**TPPP (Tubulin polymerization-promoting protein), Bos taurus**

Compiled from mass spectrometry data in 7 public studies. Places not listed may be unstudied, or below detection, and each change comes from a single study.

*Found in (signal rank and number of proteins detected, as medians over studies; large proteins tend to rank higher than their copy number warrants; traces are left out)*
- cerebral cortex  no. 110 of 1200 (1 study)
- arcuate nucleus  no. 370 of 4300 (1 study)
- vitreous humor  no. 410 of 1200 (1 study)
- anterior pituitary  no. 2500 of 3800 (1 study)

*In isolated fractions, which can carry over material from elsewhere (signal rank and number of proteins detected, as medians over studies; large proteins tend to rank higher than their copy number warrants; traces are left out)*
- heart, mitochondria  no. 780 of 3500 (1 study)
- rod outer segments, membranes  no. 860 of 2900 (1 study)

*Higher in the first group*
- primary bovine myoblast lines derived from skeletal muscle and expanded in culture | conventional differentiation medium vs undifferentiated myoblasts in myoblast medium | 1.8-fold (n=2)